Title: IGMT3 – Indole glucosinolate O-methyltransferase 3 in Arabidopsis thaliana

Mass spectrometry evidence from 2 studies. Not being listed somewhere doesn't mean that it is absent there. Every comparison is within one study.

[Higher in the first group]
  ciaf1-1 mutant vs wild type Col-0 [leaves of mature rosette of Arabidopsis thaliana]: 1.4-fold (n=2)

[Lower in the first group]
  10 mM KNO3 vs 1 mM KNO3, in nlp7 mutant [roots of 11-day-old Arabidopsis thaliana seedlings]: 2.2-fold (n=4)
  10 mM KNO3 vs 1 mM KNO3, in anac mutant [roots of 11-day-old Arabidopsis thaliana seedlings]: 7-fold (n=3)